Title: CELE_F42A10.6, MD-2-related lipid-recognition domain-containing protein in Caenorhabditis elegans [Q20311]

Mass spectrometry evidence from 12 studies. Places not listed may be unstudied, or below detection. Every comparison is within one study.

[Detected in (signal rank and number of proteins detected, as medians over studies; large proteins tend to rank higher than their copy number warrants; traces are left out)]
- intestine | rank 810 of 2100 (1 study)
- whole body | rank 1400 of 4900 (2 studies)
- gonad | rank 1500 of 2700 (1 study)
- whole organism | rank 2500 of 4500 (3 studies, 2000 to 2800)
- larva | rank 2300 of 3300 (1 study)
- whole animal | rank 2900 of 4300 (1 study)

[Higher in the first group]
- single whole adult Caenorhabditis elegans worms; adult day 5 vs adult day 1: 2× (n=11)
- whole L1 larvae of Caenorhabditis elegans (wild type N2); UV-B (60 mJ/cm2, 6 h) vs mock treatment: 1.9× (n=5)
- whole L1 larvae of Caenorhabditis elegans lin-52(n771) mutants; UV-B (60 mJ/cm2, 6 h) vs mock treatment: 1.9× (n=5)
- whole daf-2(e1370) mutant Caenorhabditis elegans larvae; L3 larvae (exiting dauer) vs dauer larvae: quantified only in L3 larva (n=3)
- insoluble protein aggregates from Caenorhabditis elegans; day 6 vs day 0, wild type: 6× (n=3)
- whole adult C. elegans worms; day 5 vs day 1 of adulthood, wild type: 2.4× (n=4)
- whole adult C. elegans worms; day 15 vs day 1 of adulthood, wild type: 2.4× (n=4)
- whole day-5 adult Caenorhabditis elegans (smg-1 background strain PD8120) grown at 25°C; D76N β2-microglobulin expression vs control strain: 2.4× (n=3)

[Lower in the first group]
- whole adult Caenorhabditis elegans worms fed E. coli HT115; ncl-1 RNAi vs control RNAi at adult day 2: 1.8× (n=5)
- whole adult Caenorhabditis elegans worms fed E. coli HT115; adult day 12 vs adult day 2, both control RNAi: 3.5× (n=5)

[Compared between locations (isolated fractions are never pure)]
- Caenorhabditis elegans; gonad vs intestine, single-worm tissue: 40× lower (n=6)
- Caenorhabditis elegans; gonad vs intestine, tissue pooled from five worms: 20× lower (n=4)
- Caenorhabditis elegans; gonad vs intestine: 15× lower (n=3)